# Equus caballus CMAS – N-acylneuraminate cytidylyltransferase [F6VQY1]

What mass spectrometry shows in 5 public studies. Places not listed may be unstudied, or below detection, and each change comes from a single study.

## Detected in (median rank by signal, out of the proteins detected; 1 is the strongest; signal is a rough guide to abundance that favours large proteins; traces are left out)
  articular cartilage — rank 690 of 3000 (1 study)
  yolk sac fluid — rank 380 of 660 (1 study)
  superficial digital flexor tendon — rank 1400 of 4600 (1 study)
  deep digital flexor tendon — rank 1600 of 3900 (1 study)
  common digital extensor tendon — rank 1800 of 3800 (1 study)
  endometrium — rank 1400 of 2000 (1 study)
  right atrium — rank 2700 of 4800 (1 study)
  right ventricle — rank 2700 of 4600 (1 study)
  left ventricle — rank 2700 of 4500 (1 study)
  left atrium — rank 2800 of 4500 (1 study)